**Rattus norvegicus Tarbp2 – RISC-loading complex subunit TARBP2**

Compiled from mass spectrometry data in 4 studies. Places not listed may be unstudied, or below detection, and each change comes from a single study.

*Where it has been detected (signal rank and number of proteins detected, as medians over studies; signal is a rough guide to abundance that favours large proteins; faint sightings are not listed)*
heart primordium | #2100 of 7200 (1 study)
primitive heart tube | #2300 of 7100 (1 study)
cultured neuronal cells | #4200 of 6300 (1 study)
INS-1E cells | #7100 of 10000 (1 study)

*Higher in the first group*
hearts of young Sprague-Dawley rats, males and females pooled; doxorubicin vs saline: 1.8x (n=6)